== Bcl2l1, Bcl-2-like protein 1 in Rattus norvegicus [P53563] ==

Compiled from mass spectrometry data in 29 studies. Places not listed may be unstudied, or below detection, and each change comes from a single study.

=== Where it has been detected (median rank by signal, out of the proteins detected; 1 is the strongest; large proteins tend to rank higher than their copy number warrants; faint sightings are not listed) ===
- kidney tubules [#1600 of 5900 (1 study)]
- kidney [#1600 of 5100 (5 studies, 1200 to 3200)]
- INS-1E cells [#2600 of 10000 (1 study)]
- bone marrow mesenchymal stromal cells [#2500 of 7300 (1 study)]
- NR8383 cells [#2400 of 6000 (1 study)]
- cardiomyocytes [#2100 of 4000 (1 study)]
- INS-1 832/13 cells [#2000 of 3200 (1 study)]
- spinal cord [#2700 of 4900 (3 studies, 1600 to 3700)]
- cortical neurons [#2700 of 4700 (1 study)]
- glomerulus [#3200 of 6200 (1 study)]
- brain [#3000 of 5500 (2 studies, 1800 to 4200)]
- lateral septum [#2600 of 3800 (1 study)]
- neurointermediate lobe of pituitary [#3600 of 6800 (1 study)]
- heart [#3200 of 5500 (4 studies, 2800 to 4400)]
- cultured neuronal cells [#3500 of 6300 (1 study)]
- atrial cardiomyocytes [#2900 of 4400 (1 study)]
- trigeminal ganglion [#3100 of 4800 (1 study)]
- hippocampus [#3200 of 4800 (3 studies, 3000 to 3300)]
- INS-1 cells [#3500 of 5000 (1 study)]
- testis [#3900 of 5600 (1 study)]

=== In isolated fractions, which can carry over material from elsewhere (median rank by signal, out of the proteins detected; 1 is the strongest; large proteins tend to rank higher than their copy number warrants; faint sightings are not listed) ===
- INS-1E cells, membranes [#2300 of 9300 (1 study)]
- INS-1E cells, nucleus [#2400 of 9300 (1 study)]

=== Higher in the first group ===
- angiotumoroids of primary rat breast tumor cells co-cultured with adipose-derived microvascular fragments in low-attachment culture vs spheroids of rat adipose-derived microvascular fragments grown in low-attachment culture; angiotumoroid (tumor cells plus microvascular fragments) vs microvascular fragment spheroid: 1.5× (n=4)

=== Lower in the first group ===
- membrane-enriched fraction of rat L6 myoblast cell line differentiated into myotubes; 7-day myotubes vs undifferentiated myoblasts: 1.5× (n=3)

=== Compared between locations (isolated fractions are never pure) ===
- Rattus norvegicus INS-1E cells; cytoplasm vs total lysate: 1.8× lower (n=3)
- Rattus norvegicus; kidney vs lung: 2.8× higher (n=8, technical repeats)
- Rattus norvegicus; tubules vs glomeruli, after ex vivo perifusion: 5× higher (n=3)
- Rattus norvegicus; lung vs kidney: 2.5× lower (n=4)
- Rattus norvegicus; testis vs kidney: 2× lower (n=4)